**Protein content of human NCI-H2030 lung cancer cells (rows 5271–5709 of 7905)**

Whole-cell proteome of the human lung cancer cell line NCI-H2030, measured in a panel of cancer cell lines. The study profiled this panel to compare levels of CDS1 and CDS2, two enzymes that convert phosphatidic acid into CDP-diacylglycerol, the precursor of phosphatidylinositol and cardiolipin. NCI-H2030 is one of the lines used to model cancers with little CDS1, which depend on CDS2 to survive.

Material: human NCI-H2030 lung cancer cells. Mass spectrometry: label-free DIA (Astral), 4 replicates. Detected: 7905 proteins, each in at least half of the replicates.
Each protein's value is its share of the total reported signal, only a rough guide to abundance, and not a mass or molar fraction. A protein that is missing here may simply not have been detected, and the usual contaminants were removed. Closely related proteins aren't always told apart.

Focadhesin (FOCAD): 8.6 ppm; Myocyte-specific enhancer factor 2D (MEF2D): 8.6 ppm; 2-amino-3-ketobutyrate coenzyme A ligase, mitochondrial (GCAT): 8.6 ppm; Zinc finger protein 346 (ZNF346): 8.6 ppm; G patch domain-containing protein 1 (GPATCH1): 8.6 ppm; Centrosomal protein of 44 kDa (CEP44): 8.6 ppm; Melanoregulin (MREG): 8.6 ppm; Alpha-tocopherol transfer protein-like (TTPAL): 8.6 ppm; NADH-ubiquinone oxidoreductase chain 1 (MT-ND1): 8.6 ppm, detected in 3 of 4; DNA repair and recombination protein RAD54B (RAD54B): 8.6 ppm; Protein Spindly (SPDL1): 8.6 ppm; Semaphorin-3A (SEMA3A): 8.5 ppm; Ankyrin repeat domain-containing protein 39 (ANKRD39): 8.5 ppm; Rab-like protein 2A (RABL2A/RABL2B): 8.5 ppm; Cytoplasmic tRNA 2-thiolation protein 2 (CTU2): 8.5 ppm; Arginine-glutamic acid dipeptide repeats protein (RERE): 8.5 ppm; Alpha-1,3-mannosyl-glycoprotein 4-beta-N-acetylglucosaminyltransferase B (MGAT4B): 8.5 ppm; Threonine synthase-like 1 (THNSL1): 8.5 ppm; Zinc finger protein 609 (ZNF609): 8.5 ppm; Serine incorporator 3 (SERINC3): 8.5 ppm.
Phosphatidylinositol 4,5-bisphosphate 3-kinase catalytic subunit delta isoform (PIK3CD): 8.5 ppm; Zinc finger CCCH domain-containing protein 3 (ZC3H3): 8.5 ppm; GATOR1 complex protein NPRL3 (NPRL3): 8.5 ppm; WAP, Kazal, immunoglobulin, Kunitz and NTR domain-containing protein 2 (WFIKKN2): 8.5 ppm, detected in 2 of 4; Casein kinase I isoform epsilon (CSNK1E): 8.5 ppm; Mitochondrial mRNA pseudouridine synthase RPUSD3 (RPUSD3): 8.5 ppm; Prefoldin subunit 1 (PFDN1): 8.5 ppm; Zinc finger protein 580 (ZNF580): 8.5 ppm; Periplakin (PPL): 8.5 ppm; Phosphomannomutase 1 (PMM1): 8.5 ppm; WD repeat domain-containing protein 83 (WDR83): 8.5 ppm; ORM1-like protein 2 (ORMDL2): 8.5 ppm, detected in 3 of 4; Nuclear receptor corepressor 2 (NCOR2): 8.5 ppm; N-acetylglucosamine-1-phosphodiester alpha-N-acetylglucosaminidase (NAGPA): 8.5 ppm; tRNA N(3)-cytidine methyltransferase METTL2A (METTL2A/METTL2B): 8.4 ppm; Sialate O-acetylesterase (SIAE): 8.4 ppm; Actin-binding protein WASF1 (WASF1): 8.4 ppm; Protein DENND6A (DENND6A): 8.4 ppm; Progesterone-induced-blocking factor 1 (PIBF1): 8.4 ppm; Intron Large complex component GCFC2 (GCFC2): 8.4 ppm.
Ubiquitin-associated domain-containing protein 1 (UBAC1): 8.4 ppm; Protocadherin-7 (PCDH7): 8.4 ppm; Histone deacetylase 7 (HDAC7): 8.4 ppm; 40S small subunit processome assembly factor 1 (FSAF1): 8.4 ppm; Syntaxin-6 (STX6): 8.4 ppm; E3 ubiquitin-protein ligase UHRF2 (UHRF2): 8.4 ppm; Maspardin (SPG21): 8.4 ppm; E3 ubiquitin-protein ligase TRIM4 (TRIM4): 8.4 ppm; Serine/threonine-protein kinase D2 (PRKD2): 8.4 ppm; Cytochrome c oxidase subunit 1 (MT-CO1): 8.4 ppm; Nuclear receptor subfamily 2 group C member 2 (NR2C2): 8.4 ppm; Ras-related protein Rab-7L1 (RAB29): 8.4 ppm; Obscurin-like protein 1 (OBSL1): 8.4 ppm; Forkhead box protein J3 (FOXJ3): 8.4 ppm; Glycosaminoglycan xylosylkinase (FAM20B): 8.4 ppm; Low-density lipoprotein receptor-related protein 8 (LRP8): 8.4 ppm; Non-structural maintenance of chromosomes element 4 homolog A (NSMCE4A): 8.3 ppm; E3 ubiquitin-protein ligase RAD18 (RAD18): 8.3 ppm; Oxysterol-binding protein-related protein 3 (OSBPL3): 8.3 ppm; Small EDRK-rich factor 1 (SERF1A): 8.3 ppm.
Kelch domain-containing protein 3 (KLHDC3): 8.3 ppm; Calmodulin-regulated spectrin-associated protein 2 (CAMSAP2): 8.3 ppm; Checkpoint protein HUS1 (HUS1): 8.3 ppm; Cyclin-T2 (CCNT2): 8.3 ppm; Uridine-cytidine kinase 1 (UCK1): 8.3 ppm; Voltage-gated potassium channel subunit beta-2 (KCNAB2): 8.3 ppm; Mismatch repair endonuclease PMS2 (PMS2): 8.3 ppm; 40-kDa huntingtin-associated protein (F8A1): 8.3 ppm; KH domain-containing, RNA-binding, signal transduction-associated protein 3 (KHDRBS3): 8.3 ppm, detected in 3 of 4; Mitochondrial import receptor subunit TOM40B (TOMM40L): 8.2 ppm; WD repeat domain phosphoinositide-interacting protein 4 (WDR45): 8.2 ppm; LETM1 domain-containing protein 1 (LETMD1): 8.2 ppm; Serine/threonine-protein phosphatase 2A 55 kDa regulatory subunit B delta isoform (PPP2R2D): 8.2 ppm; Haloacid dehalogenase-like hydrolase domain-containing protein 2 (HDHD2): 8.2 ppm; TBC1 domain family member 2B (TBC1D2B): 8.2 ppm; Proton-coupled zinc antiporter SLC30A1 (SLC30A1): 8.2 ppm; Synaptojanin-1 (SYNJ1): 8.2 ppm; Monocarboxylate transporter 8 (SLC16A2): 8.2 ppm; Sodium/hydrogen exchanger 1 (SLC9A1): 8.2 ppm; E3 ubiquitin-protein ligase Jade-2 (JADE2): 8.2 ppm.
Lon protease homolog 2, peroxisomal (LONP2): 8.2 ppm; Glycine--tRNA ligase (GARS1): 8.2 ppm; Iron-sulfur cluster assembly factor IBA57, mitochondrial (IBA57): 8.1 ppm; Mediator of RNA polymerase II transcription subunit 30 (MED30): 8.1 ppm; Lysosomal phospholipase A and acyltransferase (PLA2G15): 8.1 ppm; Ankyrin repeat and SAM domain-containing protein 1A (ANKS1A): 8.1 ppm; Centrosomal protein of 41 kDa (CEP41): 8.1 ppm; Prostamide/prostaglandin F synthase (PRXL2B): 8.1 ppm; tRNA (guanine(10)-N(2))-methyltransferase TRMT11 (TRMT11): 8.1 ppm; Leukocyte receptor cluster member 8 (LENG8): 8.1 ppm; Nucleotidyltransferase MB21D2 (MB21D2): 8.1 ppm; Protein 4.1 (EPB41): 8.1 ppm; Lipid droplet-associated hydrolase (LDAH): 8 ppm; Zinc finger protein 768 (ZNF768): 8 ppm; Partitioning defective 6 homolog alpha (PARD6A): 8 ppm; 5'-AMP-activated protein kinase subunit beta-2 (PRKAB2): 8 ppm; Protein MANBAL (MANBAL): 8 ppm; Actin maturation protease (ACTMAP): 8 ppm; Transmembrane protein 201 (TMEM201): 8 ppm; Transcription factor 12 (TCF12): 8 ppm.
Phosphatidate phosphatase LPIN3 (LPIN3): 8 ppm; Autophagy-related protein 2 homolog B (ATG2B): 8 ppm; Fidgetin-like protein 1 (FIGNL1): 8 ppm; Vam6/Vps39-like protein (VPS39): 8 ppm; Ribonuclease H1 (RNASEH1): 8 ppm; Sarcolemmal membrane-associated protein (SLMAP): 8 ppm; Guided entry of tail-anchored proteins factor 1 (GET1): 8 ppm; Lysophospholipase D GDPD1 (GDPD1): 8 ppm; Putative monooxygenase p33MONOX (KIAA1191): 8 ppm; Secernin-3 (SCRN3): 8 ppm; Coiled-coil domain-containing protein 85C (CCDC85C): 8 ppm; Zinc finger protein 629 (ZNF629): 8 ppm; Forkhead box protein K2 (FOXK2): 7.9 ppm; Protocadherin Fat 1 (FAT1): 7.9 ppm; Lethal(3)malignant brain tumor-like protein 2 (L3MBTL2): 7.9 ppm; Tetratricopeptide repeat protein 9C (TTC9C): 7.9 ppm; Probable phospholipid-transporting ATPase IIA (ATP9A): 7.9 ppm; Stomatin-like protein 3 (STOML3): 7.9 ppm, detected in 2 of 4; E3 ubiquitin-protein ligase UBR3 (UBR3): 7.9 ppm; Solute carrier family 25 member 44 (SLC25A44): 7.9 ppm.
Dehydrogenase/reductase SDR family member 6 (BDH2): 7.9 ppm; [F-actin]-monooxygenase MICAL1 (MICAL1): 7.9 ppm; Vacuolar protein sorting-associated protein 37A (VPS37A): 7.9 ppm; UPF0690 protein C1orf52 (C1orf52): 7.9 ppm; G-protein-signaling modulator 1 (GPSM1): 7.9 ppm; Methylosome subunit pICln (CLNS1A): 7.9 ppm; ASNSD1 upstream open reading frame protein (ASDURF): 7.9 ppm; Histone-lysine N-methyltransferase EZH2 (EZH2): 7.8 ppm; MFS-type transporter SLC18B1 (SLC18B1): 7.8 ppm; PMS1 protein homolog 1 (PMS1): 7.8 ppm; N-sulphoglucosamine sulphohydrolase (SGSH): 7.8 ppm; Arf-GAP with SH3 domain, ANK repeat and PH domain-containing protein 2 (ASAP2): 7.8 ppm; Serine protease FAM111A (FAM111A): 7.8 ppm; DNA excision repair protein ERCC-1 (ERCC1): 7.8 ppm; Splicing factor ESS-2 homolog (ESS2): 7.8 ppm; Macrosialin (CD68): 7.8 ppm; Translation factor GUF1, mitochondrial (GUF1): 7.8 ppm; UPF0524 protein C3orf70 (C3orf70): 7.8 ppm, detected in 2 of 4; Alpha-1-syntrophin (SNTA1): 7.7 ppm; Translocating chain-associated membrane protein 1 (TRAM1): 7.7 ppm.
Palmitoyltransferase ZDHHC5 (ZDHHC5): 7.7 ppm; FAST kinase domain-containing protein 1, mitochondrial (FASTKD1): 7.7 ppm; Protein MIS12 homolog (MIS12): 7.7 ppm; Protein arginine N-methyltransferase 6 (PRMT6): 7.7 ppm; Junctophilin-1 (JPH1): 7.7 ppm, detected in 3 of 4; Methylenetetrahydrofolate reductase (NADPH) (MTHFR): 7.7 ppm; Dymeclin (DYM): 7.7 ppm; Pleckstrin homology domain-containing family O member 2 (PLEKHO2): 7.7 ppm; Adenine DNA glycosylase (MUTYH): 7.7 ppm; CXXC-type zinc finger protein 1 (CXXC1): 7.7 ppm; TNFAIP3-interacting protein 1 (TNIP1): 7.7 ppm; MAP3K12-binding inhibitory protein 1 (MBIP): 7.7 ppm; Mitogen-activated protein kinase kinase kinase 4 (MAP3K4): 7.7 ppm; Lysine-specific demethylase PHF2 (PHF2): 7.7 ppm; E1A-binding protein p400 (EP400): 7.7 ppm; CCAAT/enhancer-binding protein delta (CEBPD): 7.7 ppm, detected in 3 of 4; Zinc transporter ZIP1 (SLC39A1): 7.7 ppm; AP-4 complex subunit mu-1 (AP4M1): 7.7 ppm; Serine/threonine-protein kinase Nek7 (NEK7): 7.7 ppm; Rab11 family-interacting protein 1 (RAB11FIP1): 7.7 ppm.
Neuropilin-1 (NRP1): 7.6 ppm; Microtubule-associated protein tau (MAPT): 7.6 ppm; Glycerol-3-phosphate acyltransferase 4 (GPAT4): 7.6 ppm; RWD domain-containing protein 4 (RWDD4): 7.6 ppm, detected in 3 of 4; Coiled-coil domain-containing protein 97 (CCDC97): 7.6 ppm; Choline kinase alpha (CHKA): 7.6 ppm; tRNA (adenine(58)-N(1))-methyltransferase, mitochondrial (TRMT61B): 7.6 ppm; Little elongation complex subunit 2 (ICE2): 7.6 ppm; ADP-ribosylation factor-binding protein GGA3 (GGA3): 7.6 ppm; Dol-P-Glc:Glc(2)Man(9)GlcNAc(2)-PP-Dol alpha-1,2-glucosyltransferase (ALG10/ALG10B): 7.6 ppm; B-cell CLL/lymphoma 9-like protein (BCL9L): 7.6 ppm; H(+)/Cl(-) exchange transporter 3 (CLCN3): 7.5 ppm; Mitochondrial import receptor subunit TOM5 homolog (TOMM5): 7.5 ppm; Zinc finger protein 148 (ZNF148): 7.5 ppm; Cytoplasmic protein NCK2 (NCK2): 7.5 ppm; Tight junction protein 2 (TJP2): 7.5 ppm, detected in 3 of 4; Integrin alpha-1 (ITGA1): 7.5 ppm; SH3KBP1-binding protein 1 (SHKBP1): 7.5 ppm; General transcription factor IIH subunit 1 (GTF2H1): 7.5 ppm; DNA excision repair protein ERCC-6 (ERCC6): 7.5 ppm.
Butyrophilin subfamily 2 member A1 (BTN2A1): 7.5 ppm; Cysteine-rich and transmembrane domain-containing protein 1 (CYSTM1): 7.5 ppm; Claudin domain-containing protein 1 (CLDND1): 7.5 ppm; Surfeit locus protein 2 (SURF2): 7.5 ppm; E3 ubiquitin-protein ligase TRIM11 (TRIM11): 7.5 ppm; DNA repair protein XRCC2 (XRCC2): 7.5 ppm, detected in 2 of 4; Inositol 1,4,5-trisphosphate-gated calcium channel ITPR2 (ITPR2): 7.5 ppm; Zinc finger protein 511 (ZNF511): 7.5 ppm; GTP-binding protein Rit1 (RIT1): 7.5 ppm; PHD finger protein 19 (PHF19): 7.5 ppm, detected in 3 of 4; Gamma-adducin (ADD3): 7.5 ppm; Low-density lipoprotein receptor-related protein 11 (LRP11): 7.5 ppm; Lethal(3)malignant brain tumor-like protein 3 (L3MBTL3): 7.5 ppm; Adaptin ear-binding coat-associated protein 2 (NECAP2): 7.5 ppm; Small ubiquitin-related modifier 1 (SUMO1): 7.5 ppm; Bcl-2 homologous antagonist/killer (BAK1): 7.4 ppm; Aryl hydrocarbon receptor nuclear translocator (ARNT): 7.4 ppm; C-myc promoter-binding protein (DENND4A): 7.4 ppm; NK-tumor recognition protein (NKTR): 7.4 ppm; Ankyrin repeat domain-containing protein 50 (ANKRD50): 7.4 ppm.
Phosphatidylserine synthase 2 (PTDSS2): 7.4 ppm; Histone-lysine N-methyltransferase SETD1A (SETD1A): 7.4 ppm; E3 ubiquitin-protein ligase ZNRF2 (ZNRF2): 7.4 ppm; PAS domain-containing serine/threonine-protein kinase (PASK): 7.4 ppm; 5-aminolevulinate synthase, non-specific, mitochondrial (ALAS1): 7.4 ppm; Transmembrane emp24 domain-containing protein 3 (TMED3): 7.4 ppm; Kinesin-like protein KIF13A (KIF13A): 7.4 ppm; Lysine-specific demethylase 9 (RSBN1): 7.4 ppm; Phosphatidylinositol 3-kinase regulatory subunit alpha (PIK3R1): 7.4 ppm; Arginine/serine-rich coiled-coil protein 2 (RSRC2): 7.4 ppm; Protein zyg-11 homolog B (ZYG11B): 7.4 ppm; CCN family member 1 (CCN1): 7.4 ppm; Protein phosphatase EYA3 (EYA3): 7.4 ppm; Zinc finger protein 574 (ZNF574): 7.3 ppm; Histone acetyltransferase KAT8 (KAT8): 7.3 ppm; Inositol 1,4,5-trisphosphate receptor-interacting protein (ITPRIP): 7.3 ppm; C-type mannose receptor 2 (MRC2): 7.3 ppm; Centrosome-associated protein 350 (CEP350): 7.3 ppm; Speckle targeted PIP5K1A-regulated poly(A) polymerase (TUT1): 7.3 ppm; Carnosine N-methyltransferase (CARNMT1): 7.3 ppm.
TRAF2 and NCK-interacting protein kinase (TNIK): 7.3 ppm; CCR4-NOT transcription complex subunit 8 (CNOT8): 7.3 ppm; Huntingtin-interacting protein 1-related protein (HIP1R): 7.3 ppm; Uncharacterized protein C1orf198 (C1orf198): 7.3 ppm; Mitogen-activated protein kinase 8 (MAPK8): 7.3 ppm; LisH domain-containing protein ARMC9 (ARMC9): 7.3 ppm; Centromere protein C (CENPC): 7.3 ppm; Cytoskeleton-associated protein 2-like (CKAP2L): 7.3 ppm; Catechol O-methyltransferase domain-containing protein 1 (COMTD1): 7.3 ppm; Probable JmjC domain-containing histone demethylation protein 2C (JMJD1C): 7.3 ppm; ER degradation-enhancing alpha-mannosidase-like protein 3 (EDEM3): 7.3 ppm; Disabled homolog 2 (DAB2): 7.3 ppm; Guanine nucleotide exchange factor MSS4 (RABIF): 7.3 ppm; Rho GTPase-activating protein SYDE1 (SYDE1): 7.3 ppm; DNA damage-binding protein 2 (DDB2): 7.3 ppm; Retinal rod rhodopsin-sensitive cGMP 3',5'-cyclic phosphodiesterase subunit delta (PDE6D): 7.3 ppm; Myomegalin (PDE4DIP): 7.3 ppm; Zinc finger protein 66 (ZNF66): 7.2 ppm, detected in 2 of 4; Nesprin-1 (SYNE1): 7.2 ppm; DNA-directed RNA polymerase I subunit RPA12 (POLR1H): 7.2 ppm.
Tetratricopeptide repeat protein 19, mitochondrial (TTC19): 7.2 ppm; Tudor domain-containing protein 3 (TDRD3): 7.2 ppm; HEAT repeat-containing protein 6 (HEATR6): 7.2 ppm; Protein Aster-C (GRAMD1C): 7.2 ppm, detected in 2 of 4; Transcription factor 20 (TCF20): 7.2 ppm; Solute carrier family 53 member 1 (XPR1): 7.2 ppm; Zinc finger protein 318 (ZNF318): 7.2 ppm; Uncharacterized protein C19orf47 (C19orf47): 7.2 ppm; Nuclear transcription factor Y subunit alpha (NFYA): 7.2 ppm; Very large A-kinase anchor protein (CRYBG3): 7.2 ppm; Dual specificity mitogen-activated protein kinase kinase 7 (MAP2K7): 7.2 ppm; TSC22 domain family protein 4 (TSC22D4): 7.2 ppm; BLOC-1-related complex subunit 5 (BORCS5): 7.2 ppm; Uncharacterized protein FAM241A (FAM241A): 7.2 ppm; Transcription factor E2F3 (E2F3): 7.2 ppm; Atypical kinase COQ8B, mitochondrial (COQ8B): 7.2 ppm; Mitochondrial import inner membrane translocase subunit Tim23 (TIMM23): 7.2 ppm; ATP-dependent DNA helicase Q5 (RECQL5): 7.2 ppm; DCC-interacting protein 13-beta (APPL2): 7.2 ppm; 5'-AMP-activated protein kinase catalytic subunit alpha-2 (PRKAA2): 7.2 ppm.
Serine/threonine-protein phosphatase 4 regulatory subunit 3B (PPP4R3B): 7.2 ppm; Arf-GAP with GTPase, ANK repeat and PH domain-containing protein 3 (AGAP3): 7.1 ppm; Serine/threonine-protein kinase ULK3 (ULK3): 7.1 ppm; Protein adenylyltransferase SelO, mitochondrial (SELENOO): 7.1 ppm; Protein O-mannose kinase (POMK): 7.1 ppm; Thioredoxin-like protein 4B (TXNL4B): 7.1 ppm; HAUS augmin-like complex subunit 3 (HAUS3): 7.1 ppm; RILP-like protein 1 (RILPL1): 7.1 ppm; Bis(5'-adenosyl)-triphosphatase ENPP4 (ENPP4): 7.1 ppm; Syntaxin-2 (STX2): 7.1 ppm; Gamma-secretase subunit APH-1A (APH1A): 7.1 ppm; Stathmin-3 (STMN3): 7.1 ppm; Transcription termination factor 4, mitochondrial (MTERF4): 7.1 ppm; Msx2-interacting protein (SPEN): 7.1 ppm; Myogenesis-regulating glycosidase (MYORG): 7.1 ppm; Glucocorticoid modulatory element-binding protein 1 (GMEB1): 7.1 ppm; (Lyso)-N-acylphosphatidylethanolamine lipase (ABHD4): 7.1 ppm; Mechanosensitive cation channel TMEM63A (TMEM63A): 7.1 ppm; Pro-cathepsin H (CTSH): 7.1 ppm; Beta-1,3-galactosyltransferase 6 (B3GALT6): 7 ppm.
ATP-binding cassette sub-family C member 3 (ABCC3): 7 ppm; Rab-interacting lysosomal protein (RILP): 7 ppm; WD repeat, SAM and U-box domain-containing protein 1 (WDSUB1): 7 ppm; Transmembrane protein 131 (TMEM131): 7 ppm; Guanine nucleotide exchange factor VAV2 (VAV2): 7 ppm; Low density lipoprotein receptor adapter protein 1 (LDLRAP1): 7 ppm; PAN2-PAN3 deadenylation complex catalytic subunit PAN2 (PAN2): 7 ppm; Histone-lysine N-methyltransferase 2A (KMT2A): 7 ppm; Dynamin-1 (DNM1): 7 ppm; FMR1-interacting protein NUFIP1 (NUFIP1): 7 ppm; Transmembrane protein 115 (TMEM115): 7 ppm; F-BAR domain only protein 1 (FCHO1): 7 ppm; Selenoprotein S (SELENOS): 7 ppm; Polycomb complex protein BMI-1 (BMI1): 7 ppm; Transmembrane and ubiquitin-like domain-containing protein 2 (TMUB2): 7 ppm; Glutaredoxin-1 (GLRX): 6.9 ppm; PWWP domain-containing protein 2A (PWWP2A): 6.9 ppm; AP-5 complex subunit mu-1 (AP5M1): 6.9 ppm; [Pyruvate dehydrogenase (acetyl-transferring)] kinase isozyme 1, mitochondrial (PDK1): 6.9 ppm; Retinoic acid receptor RXR-beta (RXRB): 6.9 ppm.
Myocardin-related transcription factor B (MRTFB): 6.9 ppm; DNA damage-inducible transcript 4 protein (DDIT4): 6.9 ppm, detected in 3 of 4; Divergent protein kinase domain 2A (DIPK2A): 6.9 ppm; Histone-lysine N-methyltransferase NSD2 (NSD2): 6.9 ppm; Zinc finger CCCH domain-containing protein 8 (ZC3H8): 6.9 ppm; Sorting nexin-33 (SNX33): 6.9 ppm; Serine/threonine-protein kinase tousled-like 2 (TLK2): 6.9 ppm; Dedicator of cytokinesis protein 1 (DOCK1): 6.9 ppm; Zinc finger HIT domain-containing protein 1 (ZNHIT1): 6.9 ppm; SPRY domain-containing protein 7 (SPRYD7): 6.9 ppm; Bifunctional 3'-5' exonuclease/ATP-dependent helicase WRN (WRN): 6.9 ppm; Proteasome maturation protein (POMP): 6.9 ppm; UPF0461 protein C5orf24 (C5orf24): 6.9 ppm; N-acetyltaurine hydrolase (PTER): 6.9 ppm; M-phase inducer phosphatase 3 (CDC25C): 6.9 ppm; Serine/threonine-protein kinase MRCK alpha (CDC42BPA): 6.9 ppm; NEDD4-like E3 ubiquitin-protein ligase WWP2 (WWP2): 6.9 ppm; Lysine-specific histone demethylase 2 (KDM1B): 6.8 ppm; Methionine-R-sulfoxide reductase B3 (MSRB3): 6.8 ppm; Interferon-related developmental regulator 1 (IFRD1): 6.8 ppm.
Isoaspartyl peptidase/L-asparaginase (ASRGL1): 6.8 ppm; Cdc42 effector protein 4 (CDC42EP4): 6.8 ppm; Protein HTATIP2 (HTATIP2): 6.8 ppm, detected in 3 of 4; Ribonucleoprotein PTB-binding 2 (RAVER2): 6.8 ppm; Histone-lysine N-methyltransferase 2B (KMT2B): 6.8 ppm; Tyrosine-protein kinase receptor UFO (AXL): 6.8 ppm; RecQ-mediated genome instability protein 2 (RMI2): 6.8 ppm; Small ribosomal subunit protein mS37 (CHCHD1): 6.8 ppm; Spindle and kinetochore-associated protein 2 (SKA2): 6.8 ppm, detected in 3 of 4; Phosphatidate cytidylyltransferase 2 (CDS2): 6.8 ppm; CWF19-like protein 2 (CWF19L2): 6.8 ppm; Actin-related protein 6 (ACTR6): 6.8 ppm; Protein YIPF2 (YIPF2): 6.8 ppm, detected in 3 of 4; Anaphase-promoting complex subunit 16 (ANAPC16): 6.8 ppm; GRAM domain-containing protein 4 (GRAMD4): 6.8 ppm; G-protein coupled receptor-associated protein LMBRD2 (LMBRD2): 6.8 ppm; tRNA dimethylallyltransferase (TRIT1): 6.8 ppm; ADP-ribosylation factor-like protein 6 (ARL6): 6.8 ppm; Ubiquitin carboxyl-terminal hydrolase 32 (USP32): 6.8 ppm; Histone acetyltransferase KAT5 (KAT5): 6.8 ppm.
tRNA:m(4)X modification enzyme TRM13 homolog (TRMT13): 6.8 ppm; Zinc finger CCHC domain-containing protein 3 (ZCCHC3): 6.7 ppm; UDP-glucose:glycoprotein glucosyltransferase 2 (UGGT2): 6.7 ppm, detected in 3 of 4; Arylsulfatase A (ARSA): 6.7 ppm; Titin (TTN): 6.7 ppm, detected in 2 of 4; Phosphatidylinositol 3-kinase regulatory subunit beta (PIK3R2): 6.7 ppm; Desumoylating isopeptidase 1 (DESI1): 6.7 ppm; Caveolin-2 (CAV2): 6.7 ppm; Sodium-coupled neutral amino acid symporter 1 (SLC38A1): 6.7 ppm; Glycolipid transfer protein (GLTP): 6.7 ppm; ARL14 effector protein (ARL14EP): 6.7 ppm; Mitochondrial fission regulator 1 (MTFR1): 6.7 ppm; Trafficking protein particle complex subunit 9 (TRAPPC9): 6.7 ppm; Tripartite motif-containing protein 3 (TRIM3): 6.7 ppm; CTD nuclear envelope phosphatase 1 (CTDNEP1): 6.7 ppm; HMG domain-containing protein 4 (HMGXB4): 6.7 ppm; Pleckstrin homology domain-containing family G member 3 (PLEKHG3): 6.7 ppm; Cyclin-dependent kinase 13 (CDK13): 6.7 ppm; Zinc finger protein 687 (ZNF687): 6.7 ppm; Peregrin (BRPF1): 6.7 ppm.
Protein AF-10 (MLLT10): 6.7 ppm; Transcription elongation factor A protein 2 (TCEA2): 6.7 ppm; E3 ubiquitin-protein ligase rififylin (RFFL): 6.7 ppm; Mitochondrial import inner membrane translocase subunit Tim8 A (TIMM8A): 6.7 ppm; Protein unc-93 homolog B1 (UNC93B1): 6.7 ppm; tRNA N6-adenosine threonylcarbamoyltransferase, mitochondrial (OSGEPL1): 6.7 ppm; Mixed lineage kinase domain-like protein (MLKL): 6.7 ppm; Leucine-rich repeat protein SHOC-2 (SHOC2): 6.7 ppm; Dihydropyrimidinase-related protein 3 (DPYSL3): 6.7 ppm; MIT domain-containing protein 1 (MITD1): 6.6 ppm; 3-oxoacyl-[acyl-carrier-protein] synthase, mitochondrial (OXSM): 6.6 ppm; FK506-binding protein-like (FKBPL): 6.6 ppm; Refilin-B (RFLNB): 6.6 ppm; Mis18-binding protein 1 (MIS18BP1): 6.6 ppm; Spermatogenesis-associated protein 2 (SPATA2): 6.6 ppm; Protein Smaug homolog 1 (SAMD4A): 6.6 ppm; Actin, alpha skeletal muscle (ACTA1/ACTG2/ACTA2): 6.6 ppm; Serine/threonine-protein kinase D1 (PRKD1): 6.6 ppm; ATP synthase mitochondrial F1 complex assembly factor 1 (ATPAF1): 6.6 ppm; Sulfotransferase 1A2 (SULT1A2/SULT1A1/SULT1A3/…): 6.6 ppm.
Glycerol kinase 2 (GK2/GK/GK3): 6.6 ppm; tRNA methyltransferase 10 homolog A (TRMT10A): 6.6 ppm; Tubulin epsilon chain (TUBE1): 6.6 ppm; ORC ubiquitin ligase 1 (OBI1): 6.6 ppm; T-cell immunomodulatory protein (ITFG1): 6.6 ppm; F-box DNA helicase 1 (FBH1): 6.6 ppm, detected in 3 of 4; NLR family member X1 (NLRX1): 6.6 ppm; Nitric oxide-associated protein 1 (NOA1): 6.6 ppm; DNA-binding protein REPIN1 (REPIN1): 6.6 ppm; Peroxisomal biogenesis factor 19 (PEX19): 6.6 ppm; Importin-8 (IPO8): 6.6 ppm; Heparanase (HPSE): 6.6 ppm; ERO1-like protein beta (ERO1B): 6.6 ppm; Kelch-like protein 4 (KLHL4): 6.6 ppm; Guanine nucleotide-binding protein subunit beta-like protein 1 (GNB1L): 6.6 ppm; Cytosolic arginine sensor for mTORC1 subunit 1 (CASTOR1): 6.5 ppm; Zinc finger ZZ-type and EF-hand domain-containing protein 1 (ZZEF1): 6.5 ppm; Transcriptional enhancer factor TEF-1 (TEAD1): 6.5 ppm; Envoplakin (EVPL): 6.5 ppm; Hepatocyte growth factor receptor (MET): 6.5 ppm.
GDP-Man:Man(3)GlcNAc(2)-PP-Dol alpha-1,2-mannosyltransferase (ALG11): 6.5 ppm; UL16-binding protein 2 (ULBP2/RAET1L/RAET1G): 6.5 ppm; Protein N-terminal asparagine amidohydrolase (NTAN1): 6.5 ppm; Myocardin-related transcription factor A (MRTFA): 6.5 ppm; Ankyrin repeat and LEM domain-containing protein 2 (ANKLE2): 6.5 ppm; WASH complex subunit 1 (WASHC1/WASH2P/WASH3P): 6.5 ppm, detected in 3 of 4; Serine/Arginine-related protein 53 (RSRC1): 6.5 ppm; Phosphatase and actin regulator 2 (PHACTR2): 6.5 ppm; N-alpha-acetyltransferase 16, NatA auxiliary subunit (NAA16): 6.4 ppm; BRCA1-associated protein (BRAP): 6.4 ppm; Serine/threonine-protein kinase TAO1 (TAOK1): 6.4 ppm; Protein transport protein Sec61 subunit alpha isoform 2 (SEC61A2): 6.4 ppm; NHS-like protein 3 (NHSL3): 6.4 ppm; Arginine/serine-rich protein PNISR (PNISR): 6.4 ppm; ATP-binding cassette sub-family B member 10, mitochondrial (ABCB10): 6.4 ppm; Serine/threonine-protein kinase LATS1 (LATS1): 6.4 ppm; Cytosolic arginine sensor for mTORC1 subunit 2 (CASTOR2): 6.4 ppm; Striatin-interacting protein 1 (STRIP1): 6.4 ppm; Transmembrane protein 50A (TMEM50A): 6.4 ppm; Protein Tob2 (TOB2): 6.4 ppm, detected in 2 of 4.
Transcription factor SOX-9 (SOX9): 6.4 ppm; Rab GTPase-activating protein 1-like (RABGAP1L): 6.4 ppm; Mediator of RNA polymerase II transcription subunit 19 (MED19): 6.4 ppm; Microprocessor complex subunit DGCR8 (DGCR8): 6.4 ppm; Trafficking protein particle complex subunit 8 (TRAPPC8): 6.4 ppm; Syndecan-4 (SDC4): 6.4 ppm; Nucleoside diphosphate kinase 6 (NME6): 6.4 ppm; Transmembrane protein 181 (TMEM181): 6.4 ppm; TBC1 domain family member 10A (TBC1D10A): 6.4 ppm; Chromatin-remodeling ATPase INO80 (INO80): 6.3 ppm; Solute carrier family 12 member 9 (SLC12A9): 6.3 ppm; Choline transporter-like protein 1 (SLC44A1): 6.3 ppm; Iron-responsive element-binding protein 2 (IREB2): 6.3 ppm; MIF4G domain-containing protein (MIF4GD): 6.3 ppm; tRNA 2'-phosphotransferase 1 (TRPT1): 6.3 ppm; ADP-ribosylation factor-related protein 1 (ARFRP1): 6.3 ppm; Histone-lysine N-methyltransferase SETD7 (SETD7): 6.3 ppm; Cytochrome c oxidase assembly protein COX19 (COX19): 6.3 ppm; Transgelin-3 (TAGLN3): 6.3 ppm.